Title: Sus scrofa cytochrome c oxidase subunit 4 isoform 1, mitochondrial (XP_020949365.1)

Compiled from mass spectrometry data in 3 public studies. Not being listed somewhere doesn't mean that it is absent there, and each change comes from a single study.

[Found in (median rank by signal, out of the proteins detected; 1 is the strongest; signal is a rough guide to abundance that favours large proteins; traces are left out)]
  heart; rank 66 of 1300 (2 studies, 53 to 79)
  skeletal muscle (thigh); rank 140 of 1700 (1 study)
  skeletal muscle (upper arm); rank 150 of 1600 (1 study)
  skeletal muscle; rank 230 of 1800 (2 studies, 160 to 300)
  biceps femoris muscle; rank 190 of 910 (1 study)
  triceps brachii muscle; rank 200 of 950 (1 study)
  muscle satellite cells; rank 570 of 2700 (1 study)

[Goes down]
  DMD exon 52 deletion vs wild type, younger than 1 week [skeletal muscle of domestic pigs]: 2.8x (n=4)